Aedes aegypti 5567996, Proteasome subunit beta [Q176C3]

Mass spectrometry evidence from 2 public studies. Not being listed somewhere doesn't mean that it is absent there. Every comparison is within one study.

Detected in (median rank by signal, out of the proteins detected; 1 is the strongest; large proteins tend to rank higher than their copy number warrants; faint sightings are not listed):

- Aag-2 cells; no. 180 of 1400 (1 study)
- Aag-2 cells (Aedes aegypti with Chikungunya virus); no. 200 of 1300 (1 study)
- testis (Aedes aegypti with Wolbachia pipientis); no. 890 of 2400 (1 study)